## ITGB2 (Integrin beta-2), Sus scrofa

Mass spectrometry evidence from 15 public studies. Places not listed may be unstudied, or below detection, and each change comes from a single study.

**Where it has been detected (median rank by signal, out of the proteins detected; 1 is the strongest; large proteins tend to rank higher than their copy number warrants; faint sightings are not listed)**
• peripheral blood mononuclear cells  no. 130 of 2800 (1 study)
• airway leukocytes  no. 200 of 2400 (1 study)
• lung upper lobe  no. 260 of 2900 (1 study)
• lung lower lobe  no. 280 of 3200 (1 study)
• lung  no. 600 of 4600 (1 study)
• ileal contents  no. 180 of 270 (1 study)
• lung  no. 1100 of 4200 (2 studies, 680 to 1500)
• endometrium  no. 1600 of 5100 (1 study)
• right atrium  no. 1800 of 5200 (1 study)
• proximal colon  no. 1600 of 3500 (1 study)
• pancreas  no. 2500 of 6900 (1 study)
• cecum  no. 1800 of 3500 (1 study)
• liver  no. 2400 of 5600 (1 study)
• left atrium  no. 2400 of 5200 (1 study)
• right ventricle  no. 2400 of 5000 (1 study)
• caudate nucleus  no. 2600 of 5100 (1 study)
• heart left ventricle  no. 2200 of 3500 (1 study)
• pituitary gland  no. 2900 of 6400 (1 study)
• left ventricle  no. 2600 of 5000 (1 study)
• cerebral cortex  no. 3000 of 4600 (1 study)

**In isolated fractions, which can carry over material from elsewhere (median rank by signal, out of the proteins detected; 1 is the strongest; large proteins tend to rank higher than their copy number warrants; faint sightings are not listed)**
• gastric parietal cells, tubulovesicles  no. 640 of 2400 (1 study)
• gastric parietal cells, stimulation-associated vesicles  no. 720 of 2400 (1 study)

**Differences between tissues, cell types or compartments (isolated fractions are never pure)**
• jejunum vs proximal colon — gastrointestinal mucus of adult pig — 1.3-fold lower (n=3)